== PLEKHA1 (Pleckstrin homology domain-containing family A member 1), Homo sapiens ==

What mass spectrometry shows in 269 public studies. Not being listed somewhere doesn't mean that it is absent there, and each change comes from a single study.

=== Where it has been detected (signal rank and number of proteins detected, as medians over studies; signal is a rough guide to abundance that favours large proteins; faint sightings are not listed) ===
urothelial cells | #1500 of 7500 (1 study)
urothelial cells (Homo sapiens with BK polyomavirus) | #1500 of 7500 (1 study)
middle temporal gyrus | #1100 of 3200 (1 study)
prefrontal cortex | #1800 of 8500 (1 study)
ovarian clear cell carcinoma cells | #1600 of 6100 (1 study)
sensorimotor cortex | #1200 of 3200 (1 study)
intestinal organoid monolayers (Homo sapiens with microbial community) | #1700 of 6300 (1 study)
limbal epithelial stem cells | #1600 of 4100 (1 study)
KM12SM cells | #2100 of 6700 (1 study)
bronchial epithelial cells (Homo sapiens with Severe acute respiratory syndrome coronavirus 2) | #1900 of 5400 (1 study)
KCNR cells | #2500 of 8700 (1 study)
temporal cortex | #1800 of 4800 (2 studies, 1800 to 1900)
bronchial epithelial cells | #2000 of 5500 (1 study)
bronchial epithelial cells (Homo sapiens with Severe acute respiratory syndrome-related coronavirus) | #2100 of 5400 (1 study)
MAST109 cells | #2600 of 8700 (1 study)
placenta | #1400 of 2500 (1 study)
white matter | #2400 of 6900 (1 study)
LM2 cells | #2500 of 7100 (1 study)
hippocampus | #1900 of 4100 (1 study)
renal proximal tubular epithelial cells | #2600 of 7500 (1 study)
motor cortex | #1700 of 3000 (1 study)
renal proximal tubular epithelial cells (Homo sapiens with BK polyomavirus) | #2600 of 7500 (1 study)
HPAC cells | #2500 of 6100 (1 study)
KM12C cells | #2600 of 6800 (1 study)
iPSC-derived cortical neurons | #2100 of 4600 (1 study)
skin organoid epidermis | #2700 of 7100 (1 study)
kidney tubules | #2300 of 5000 (1 study)
epidermis | #1700 of 2600 (1 study)
cultured breast cell line | #2800 of 6900 (1 study)
dorsolateral prefrontal cortex | #1800 of 2800 (1 study)
colorectal cancer organoids | #2700 of 6200 (1 study)
IGROV1 cells | #2600 of 5200 (1 study)
epidermis of skin equivalent | #2200 of 3700 (1 study)
enteroids | #2900 of 6300 (1 study)
GP2d cells | #2900 of 6200 (1 study)
BxPC-3 cells | #2200 of 3400 (2 studies, 2100 to 2200)
IMR-90 cells | #3400 of 8500 (1 study)
naive T cells | #2700 of 5400 (1 study)
skin | #2300 of 3700 (3 studies, 2100 to 3400)
Mast97 cells | #3500 of 8700 (1 study)
placenta barrier model | #3200 of 7000 (1 study)
memory T cells | #2800 of 5500 (1 study)
Flp-In T-REx 293 cells | #3500 of 8300 (1 study)
Panc 10.05 cells | #2800 of 5500 (1 study)
KM12 cells | #3100 of 6700 (1 study)
intestinal epithelial cell monolayers | #2900 of 5500 (1 study)
HPAF-II cells | #2800 of 4900 (1 study)
Capan-2 cells | #2800 of 4900 (1 study)
D283 Med cells | #4000 of 9600 (1 study)
MV4-11 cells | #3500 of 7400 (1 study)
peripheral blood mononuclear cells | #3200 of 6300 (1 study)
SUM159PT cells | #3400 of 6800 (2 studies, 3000 to 3800)
substantia nigra | #3000 of 5200 (1 study)
Jurkat cells | #3600 of 7500 (9 studies, middle half 3100 to 3700)
LS180 cells | #4400 of 11000 (1 study)
parietal cortex | #2600 of 3700 (1 study)
exocrine pancreas | #3500 of 6700 (1 study)
keratinocytes | #2800 of 4200 (3 studies, 2700 to 2900)
HT-29 cells | #3900 of 8300 (4 studies, 3200 to 5000)
mammary epithelial and breast cancer cell lines | #2800 of 4300 (1 study)
aortic smooth muscle cells | #3100 of 5300 (1 study)
iPSC-derived endothelial cells | #3500 of 6700 (1 study)
A549 cells (Homo sapiens with Influenza A virus) | #4000 of 8600 (1 study)
HBEC3-KT cells | #2900 of 4600 (1 study)
cerebral cortex | #3200 of 5500 (4 studies, 2000 to 4200)
brain | #2700 of 3800 (1 study)
CD4+CCR6+ T cells | #3100 of 5000 (1 study)
lung | #4100 of 8800 (3 studies, 4100 to 4700)
choroid plexus organoids | #3500 of 6300 (1 study)
induced hepatocytes | #3400 of 5900 (1 study)
PSN1 cells | #4200 of 8900 (1 study)
left ventricle | #3700 of 6700 (2 studies, 3500 to 3800)
pancreatic islets | #3400 of 5800 (2 studies, 3200 to 3600)
colon cancer cells | #3500 of 6100 (1 study)
SK-MEL-28 cells | #4700 of 11000 (1 study)
LS174T cells | #3500 of 6000 (1 study)
kidney cortex | #3600 of 6200 (1 study)
pancreas | #3600 of 6200 (1 study)
lung adenocarcinoma cells | #3800 of 7100 (2 studies, 3600 to 4100)
iPSC-derived neurons | #3800 of 6900 (3 studies, 3800 to 4200)
MDA-MB-468 cells | #4300 of 8800 (2 studies, 3100 to 5400)
cerebral organoids | #3700 of 6500 (2 studies, 3200 to 4200)
HAP1 cells | #3800 of 7100 (1 study)
tumor | #3600 of 6200 (1 study)
head and neck squamous cell carcinoma tumor | #4400 of 9200 (1 study)
COR-L24 cells | #4300 of 8500 (1 study)
EGI-1 cells | #3500 of 5800 (1 study)
kidney tubular epithelial cells | #4500 of 9200 (1 study)
SW1463 cells | #4300 of 8600 (1 study)
organotypic epidermis | #3800 of 6700 (1 study)
entorhinal cortex | #3300 of 4800 (1 study)
HaCaT cells | #4300 of 8400 (3 studies, 3800 to 4900)
pancreatic neuroendocrine neoplasm | #3900 of 7000 (1 study)
SNU-C5 cells | #4200 of 8000 (1 study)
SNU-C5 cells (Homo sapiens with Escherichia coli) | #4600 of 9100 (1 study)
HCT116 cells | #4100 of 7500 (10 studies, middle half 4000 to 4700)
Caco-2 cells | #3800 of 6300 (2 studies, 2600 to 5100)
HFFF-TERT fibroblasts (Homo sapiens with Human betaherpesvirus 5) | #4300 of 7800 (1 study)
HEK293T cells | #4300 of 8000 (10 studies, middle half 3900 to 5100)
colon organoids | #4200 of 7500 (1 study)
AsPC-1 cells | #3600 of 5300 (2 studies, 2700 to 4500)
pancreatic cancer cells | #3900 of 6300 (1 study)
HaCaT cells (Homo sapiens with Human alphaherpesvirus 1) | #3700 of 5800 (1 study)
iPSC-derived dopaminergic neurons | #4600 of 8800 (1 study)
A549 cells | #4200 of 7100 (10 studies, middle half 3600 to 4700)
MCF10A cells | #4200 of 7400 (3 studies, 1100 to 4400)
HUVEC | #4600 of 8500 (3 studies, 2700 to 5600)
KM12L4a cells | #3700 of 5600 (1 study)
articular chondrocytes | #4200 of 7200 (1 study)
colon | #3800 of 5800 (2 studies, 3000 to 4600)
Calu-3 cells (Homo sapiens with Severe acute respiratory syndrome coronavirus 2) | #4300 of 7500 (2 studies, 4300 to 4400)
SKOV3-IP1 cells | #4000 of 6300 (1 study)
MFM223 and MDA-MB-231 cells | #4200 of 6900 (1 study)
esophagus | #3900 of 5900 (2 studies, 3800 to 3900)
Huh7 cells | #4800 of 9000 (4 studies, 4300 to 5600)
A549-ACE2 cells (Homo sapiens with Severe acute respiratory syndrome coronavirus 2) | #4000 of 6300 (1 study)
VL-17A cells | #3900 of 6100 (1 study)
colorectal tumor | #4500 of 8000 (2 studies, 3300 to 5800)
A549-hACE2 cells (Homo sapiens with Severe acute respiratory syndrome coronavirus 2) | #4100 of 6700 (1 study)
induced neurons | #4700 of 8700 (2 studies, 4300 to 5100)
embryonic stem cells | #4800 of 9000 (3 studies, 4200 to 6200)
low-grade serous ovarian carcinoma cell lines | #3800 of 5500 (1 study)
HEK293 cells | #4400 of 7500 (12 studies, middle half 3900 to 4700)
PANC-1 cells | #4300 of 7200 (4 studies, 3600 to 5000)
A549-hACE2 cells | #4200 of 6700 (1 study)
A549 cells (Homo sapiens with Simian adenovirus Y25 with Severe acute respiratory syndrome coronavirus 2) | #4100 of 6400 (1 study)
kidney tubulointerstitium | #4200 of 6800 (1 study)
cancer cell lines | #4400 of 7300 (1 study)
mesenchymal stem cells | #4100 of 6300 (1 study)
EA.hy926 cells | #4600 of 7900 (2 studies, 3800 to 5500)
liver | #4400 of 6900 (2 studies, 3500 to 5200)
Caco-2 cells (Homo sapiens with Severe acute respiratory syndrome coronavirus 2) | #4200 of 6300 (2 studies, 3200 to 5100)
liver metastasis | #4400 of 7000 (1 study)
exocrine pancreas parenchyma | #4100 of 5900 (1 study)
A549-ACE2 cells | #4200 of 6300 (1 study)
blood outgrowth endothelial cells | #4800 of 8300 (1 study)
A375 cells | #4800 of 8100 (3 studies, 3400 to 5100)
brain microvascular endothelial cells | #4300 of 6500 (2 studies, 3700 to 4900)
metastatic pancreatic ductal adenocarcinoma tumor | #4500 of 7000 (1 study)
iPSC-derived midbrain dopaminergic neurons | #4400 of 6800 (2 studies, 3900 to 5000)
SW480 cells | #4800 of 7900 (3 studies, 3900 to 5500)
SW620 cells | #4500 of 6800 (3 studies, 2900 to 4500)
ovarian tumor | #4600 of 7300 (1 study)
induced pluripotent stem cells | #4700 of 7600 (4 studies, 4200 to 5300)
TT cells | #4900 of 8100 (1 study)
transplanted colon organoids | #4500 of 6700 (1 study)
iPSC-derived cardiomyocytes | #5200 of 8800 (2 studies, 4200 to 6100)
foreskin fibroblasts | #5200 of 9000 (1 study)
SK-MEL-2 cells | #5000 of 8000 (1 study)
dermal microvascular endothelial cells | #4500 of 6700 (2 studies, 4400 to 4600)
Ishikawa cells | #4600 of 6800 (1 study)
A431 cells | #5000 of 7900 (1 study)
SK-N-BE(2) cells | #4900 of 7600 (1 study)
SH-SY5Y cells | #5300 of 9000 (4 studies, 3200 to 5800)
jejunal mucosa | #4500 of 6400 (1 study)
BT-549 cells | #4900 of 7500 (1 study)
1321N1 cells | #5900 of 11000 (1 study)
MD55A3 cells | #4900 of 7700 (1 study)
jejunal enteroids | #4600 of 6700 (1 study)
colon goblet cells | #4700 of 6800 (1 study)
HFFF2 cells | #4700 of 6700 (1 study)
NCI-H660 cells | #5500 of 9500 (1 study)
HepG2 cells | #5200 of 8400 (4 studies, 3400 to 6100)
endothelial colony forming cells | #5200 of 8300 (1 study)
melanoma | #4900 of 7300 (1 study)
embryoid bodies | #5600 of 9500 (1 study)
HFFF-TERT fibroblasts (Homo sapiens with human cytomegalovirus) | #5000 of 7300 (1 study)
lentoid bodies | #5400 of 8700 (1 study)
trophectoderm-like cells | #5400 of 8600 (1 study)
T-REx-293 cells | #5600 of 8900 (1 study)
cardiac endothelial cells | #5400 of 8400 (1 study)
iPSC-derived macrophages | #5700 of 9100 (1 study)
HEK293 Flp-In cells | #5500 of 8400 (1 study)
MCF7 cells | #5300 of 7800 (1 study)
LS1034 cells | #5400 of 7900 (1 study)
PC-3 cells | #5800 of 9000 (1 study)
DLD-1 cells | #5900 of 9300 (2 studies)
lung endothelial cells | #5700 of 8500 (1 study)
NCI-H929 cells | #5800 of 8500 (1 study)
kidney endothelial cells | #5800 of 8500 (1 study)
brain endothelial cells | #5800 of 8500 (1 study)
aortic endothelial cells | #5900 of 8600 (1 study)

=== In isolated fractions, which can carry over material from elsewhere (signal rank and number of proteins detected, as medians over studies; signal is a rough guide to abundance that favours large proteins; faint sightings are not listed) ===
brain, sarkosyl-insoluble fraction | #430 of 2500 (1 study)
angular gyrus, sarkosyl-insoluble fraction | #770 of 7500 (1 study)
frontal cortex, sarkosyl-insoluble fraction | #630 of 2100 (1 study)
cerebral cortex, synaptoneurosomes | #1500 of 5400 (1 study)

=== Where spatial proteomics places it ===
plasma membrane | HEK293 cells, iNeurons

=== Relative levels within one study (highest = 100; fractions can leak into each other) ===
endometrium cancer cell lines 100, large intestine cancer cell lines 77, stomach cancer cell lines 75, kidney cancer cell lines 73, down to haematopoietic and lymphoid cancer cell lines 23
HCC1937 cells 100, HCC70 cells 54, SK-BR-3 cells 49, HCC1187 cells 46, down to BT-549 cells 36
SUM149PT cells 100, HCC1419 cells 93, HCC1143 cells 72, CAL-51 cells 65, down to T47D cells 39
HCC1937 cells 100, SUM185PE cells 87, HCC2157 cells 59, MDA-MB-468 cells 57, down to BT-549 cells 43
HT-29 cells 100, induced pluripotent stem cells 46, RKO cells 20
MOLT-3 cells 100, KARPAS-45 cells 79, DND-41 cells 66, Jurkat cells 65, down to BE-13 cells 5
COR-L24 cells 100, TT cells 62, KYSE-270 cells 17, SU.86.86 cells 5
CAL-33 cells 100, Jurkat cells 73, HEK293T cells 40, SK-N-AS cells 29
PLC/PRF/5 cells 100, HLF cells 34, HuH-1 cells 34, SNU-182 cells 34, down to Hep3B cells 18
Jurkat cells 100, SK-MEL-2 cells 58, A431 cells 56, MCF7 cells 44, down to NCI-H2030 cells 10
HPAC cells 100, Panc 10.05 cells 70, PANC-1 cells 39, AsPC-1 cells 26, down to MIA PaCa-2 cells 5
PLC/PRF/5 cells 100, HuH-1 cells 34, HLF cells 34, SNU-182 cells 33, down to Hep3B cells 18

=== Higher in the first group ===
term vs second trimester gestation — extracellular vesicles isolated from human amniotic fluid — 2.3x (n=6)
osteogenic induction for 14 days vs growth medium (day 0), mock control cells — human ASC/TERT1 adipose-derived mesenchymal stem cells carrying an empty vector — 2.3x (n=3)
osteogenic induction for 14 days vs growth medium (day 0), control shRNA cells — human ASC/TERT1 adipose-derived mesenchymal stem cells carrying a control shRNA vector — 1.7x (n=3)
3D culture vs 2D culture — human C3A hepatocellular carcinoma cells — 2.2x (n=3)
tazemetostat vs DMSO, wild-type HIV-1 infection — human CD4+ T cells infected in vitro with wild-type HIV-1 — 2.3x (n=6)
differentiated cells vs stem cells — differentiated epithelial cells of human colon organoids grown in vitro vs stem cells of human colon organoids grown in vitro — 1.5x (n=3)
14 days of differentiation (PBS) vs undifferentiated — human neural stem cells differentiated in culture for 14 days vs human neural stem cells in culture — 1.8x (n=3)
doxycycline-induced EWSR1-ERG knockdown vs untreated — human EW-3 Ewing sarcoma cells with doxycycline-inducible EWSR1-ERG shRNA — 2.1x (n=3)
neoplastic parenchyma vs histologically healthy acinar parenchyma — microdissected parenchymal regions of pancreas from pancreatic ductal adenocarcinoma patients — 1.6x (n=9)
5 µM FRB44 vs untreated — patient-derived GNS166 glioma stem cells cultured as adherent neural stem cell cultures — 2.2x (n=4)
5 µM FRB56 vs untreated — patient-derived GNS166 glioma stem cells cultured as adherent neural stem cell cultures — 2.1x (n=4)
gefitinib-resistant HCC827/GR vs parental HCC827 — human HCC827 lung adenocarcinoma cells — 1.7x (n=3)
TGFB1 (10 ng/mL, 48 h) vs untreated — human HCCLM3 hepatocellular carcinoma cells — quantified only in TGFB1 (n=3)
chronic heat stress 39 °C for 4 days vs 37 °C, wild type — human HEK293T cells — 1.9x (n=3)
chronic heat stress 39 °C for 1 day vs 37 °C, Hsp90α knockout — human HEK293T cells — 2x (n=3)
chronic heat stress 39 °C for 4 days vs 37 °C, Hsp90α knockout — human HEK293T cells — 2x (n=3)
chronic heat stress 39 °C for 4 days vs 37 °C, Hsp90β knockout — human HEK293T cells — 2.4x (n=3)
replicative senescence vs proliferative cells — human IMR90 lung fibroblasts — 1.5x (n=4)
induced hepatocytes vs iPSCs, both control — induced hepatocytes differentiated from human iPSCs in culture vs human induced pluripotent stem cells — quantified only in iHep control (n=5)
day 7 of neuronal induction vs undifferentiated iPSCs — human iPSC-derived cells carrying doxycycline-inducible NGN2, cultured feeder-free — 2.3x (n=3)
day 14 of neuronal induction vs undifferentiated iPSCs — human iPSC-derived cells carrying doxycycline-inducible NGN2, cultured feeder-free — 2.5x (n=3)
day 17 of differentiation vs day 0 — human induced pluripotent stem cells differentiated into keratinocytes in culture — 2.9x (n=5)
day 14 of neuronal differentiation vs undifferentiated iPSCs — human KOLF2.1J iPSCs differentiated into neurons in culture — 1.8x (n=5)
day 21 of neuronal differentiation vs undifferentiated iPSCs — human KOLF2.1J iPSCs differentiated into neurons in culture — 2.3x (n=5)
day 28 of neuronal differentiation vs undifferentiated iPSCs — human KOLF2.1J iPSCs differentiated into neurons in culture — 3.4x (n=5)
day 21 of differentiation vs day 0 iPSCs — human Ff-I01 iPSCs differentiated into hepatocyte-like cells in 2D culture — 1.7x (n=3)
differentiation day 4 (96 h) vs proliferating myoblasts (day -1) — immortalized human KM155C25 skeletal muscle satellite cells — 1.7x (n=3)
hepatocellular carcinoma tumor vs adjacent non-tumor tissue — liver tissue from patients with hepatocellular carcinoma — 2.8x (n=124)
day 15 of differentiation vs day 0, wild type — human LUHMES cells differentiated towards neurons in culture — 3.1x (n=3)
squamous cell carcinoma vs adenocarcinoma — early-stage non-small cell lung cancer tumours — 1.3x (n=32)
TGF-β1 (10 days) vs untreated — human MCF10A cells — 1.5x (n=2)
STARD7 shRNA knockdown vs control shRNA — human MCF7 breast cancer cells — 1.7x (n=3)
palbociclib (7 days) vs DMSO, in serum-containing medium — human MDA-MB-231 breast cancer cells — 1.4x (n=2)
palbociclib (7 days) vs DMSO, serum-free medium for the last 24 h — human MDA-MB-231 breast cancer cells — 1.3x (n=3)
doxycycline-induced EWSR1-FLI1 knockdown vs untreated — human MHH-ES-1 Ewing sarcoma cells with doxycycline-inducible EWSR1-FLI1 shRNA — 2.4x (n=3)
DOT1L inhibitor plus EZH2 inhibitor vs DMSO — human OCI-Ly18 diffuse large B cell lymphoma cells — 1.7x (n=4)
JWJ-01-306 (5 days) vs DMSO — human pancreatic ductal adenocarcinoma cells — 1.5x (n=3)
5 uM brequinar (7 days) vs DMSO — human PaTu-8902 pancreatic cancer cells — 1.8x (n=3)
differentiated vs undifferentiated, wild type — human SH-SY5Y neuroblastoma cells — quantified only in Diff WT (n=3)
DOT1L inhibitor plus EZH2 inhibitor vs DMSO — human SU-DHL-6 diffuse large B cell lymphoma cells — 1.7x (n=4)
CPSF6 knockdown vs non-silencing control, both at 37 °C — human U-2 OS osteosarcoma cells — quantified only in CPSF6 KD 37 °C (n=4)
aging vs control — human WI-38 fibroblast cells — 2.2x

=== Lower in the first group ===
22Rv1 prostate cancer cells vs benign RWPE-1 cells, both in MEM — human 22Rv1 prostate cancer cells vs human RWPE-1 benign prostate epithelial cells — 6.3x (n=3)
EBV infection (2 days) vs uninfected — primary B cells isolated from human peripheral blood and cultured — 1.7x (n=3)
EBV infection (4 days) vs uninfected — primary B cells isolated from human peripheral blood and cultured — 3.6x (n=3)
EBV infection (7 days) vs uninfected — primary B cells isolated from human peripheral blood and cultured — 4.7x (n=3)
EBV infection (14 days) vs uninfected — primary B cells isolated from human peripheral blood and cultured — 5.8x (n=3)
EBV infection (28 days) vs uninfected — primary B cells isolated from human peripheral blood and cultured — 7.2x (n=3)
STBD1 siRNA knockdown vs control siRNA — human clear cell renal cell carcinoma (ccRCC) cell line cells — 1.6x (n=3)
interferon gamma (600 ng/ml, 48 h) vs DMSO vehicle control — colorectal cancer patient-derived organoid cells expanded in culture — 1.5x (n=3)
NDUFAF1 knockout vs wild type — human HEK293T cells — 1.9x (n=3)
abasic-modified miR-34a vs negative control siRNA — human HEK293T cells — 1.3x (n=5)
acetaminophen vs DMSO vehicle — human HepG2 hepatoma cells — 1.7x (n=3)
diclofenac vs DMSO vehicle — human HepG2 hepatoma cells — 1.7x (n=3)
iPSC 201B7 vs parental dermal fibroblasts — human induced pluripotent stem cells 201B7 vs human dermal fibroblasts HDF1388 in culture — 1.8x (n=3)
lesional vs non-lesional skin of psoriasis patients — laser-microdissected inner epidermis (excluding stratum corneum) of human skin biopsies — 1.5x (n=8)
lesional psoriasis skin vs healthy control skin — laser-microdissected inner epidermis (excluding stratum corneum) of human skin biopsies — 1.8x (n=8)
LNCaP prostate cancer cells vs benign RWPE-1 cells, both in MEM — human LNCaP prostate cancer cells vs human RWPE-1 benign prostate epithelial cells — 5.3x (n=3)
PC3 prostate cancer cells vs benign RWPE-1 cells, both in MEM — human PC3 prostate cancer cells vs human RWPE-1 benign prostate epithelial cells — 4.4x (n=3)
TBXT-inhibiting DARPin D4 vs control DARPin E3_5, both with non-targeting sgRNA — human UM-Chor1 chordoma cells expressing Cas9 — 1.7x (n=3)
TBXT-inhibiting DARPin D4 vs control DARPin E3_5, both with IGFBP3 knockout — human UM-Chor1 chordoma cells expressing Cas9 — 1.7x (n=3)

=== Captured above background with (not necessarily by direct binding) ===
Kir2.1 wild-type BioID vs transmembrane control BioID — BirA*-FLAG bait BioID streptavidin pull-downs from human Flp-In T-REx 293 cells — 4.2x (n=3)
BirA*-FLAG-HDLBP induced (doxycycline) vs uninduced, both with biotin — streptavidin pull-downs of biotinylated proteins from human HEK293 Flp-In T-REx cells carrying BirA*-FLAG-HDLBP — quantified only in HDLBP BioID (n=2)
LYN-miniTurbo pull-down vs GFP-miniTurbo, both DMSO — streptavidin pull-downs of miniTurbo proximity labelling in human Flp-In T-REx 293 cells — 5.9x (n=3)
PSMA4-BirA* pull-down vs BirA* alone — streptavidin pull-downs from human HEK293T (Flp-In T-REx 293) cells with tetracycline-induced expression of the biotin ligase BirA*, grown with biotin — 3.1x (n=4)

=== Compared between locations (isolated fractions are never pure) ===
nucleus vs cytosol, resting cells — Homo sapiens CD4+ T cells — 3.2x lower (n=3)
membrane/organelle fraction vs cytosol, resting cells — Homo sapiens CD4+ T cells — 3x lower (n=3)
foreskin fibroblasts vs H9 embryonic stem cells — Homo sapiens — 1.5x lower (n=3)
HT-29 cells vs iPSCs — Homo sapiens — 2.2x higher (n=3)
HUVECs vs iPSCs — Homo sapiens — 3.1x higher (n=3)

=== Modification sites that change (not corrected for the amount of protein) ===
S177 phosphorylation (Q9HB21): 10% serum (10 min) vs untreated — human HaCaT cells — 3.5x higher (n=4)
S177 phosphorylation (Q9HB21): 2 µM rosiglitazone vs solvent control — differentiated human SGBS adipocytes at day 12 — 2.2x lower (n=4)
S177 phosphorylation (Q9HB21): differentiated adipocytes (solvent) vs preadipocytes — differentiated human SGBS adipocytes at day 12 vs human SGBS preadipocytes — 2.5x higher (n=4)
S332 phosphorylation (Q9HB21): 10% serum (10 min) vs untreated — human BT-474 cells — 1.6x lower (n=4)
S332 phosphorylation (Q9HB21): 10% serum (10 min) vs untreated — human HaCaT cells — 2.2x higher (n=4)
S332 phosphorylation (Q9HB21): okadaic acid vs untreated — human retinal pigment epithelial cells — 1.8x higher (n=3)
S380 phosphorylation (Q9HB21): Salmonella infection (30 min) vs uninfected — human HCT116 cells — 6.3x higher (n=3)
S380 phosphorylation (Q9HB21): Salmonella infection (2 h) vs uninfected — human HCT116 cells — 2.1x higher (n=3)
S380 phosphorylation (Q9HB21): Salmonella infection for 2 h vs 30 min — human HCT116 cells — 3x lower (n=3)
S380 phosphorylation (Q9HB21): 10% serum (10 min) vs untreated — human HepG2 cells — 36x higher (n=4)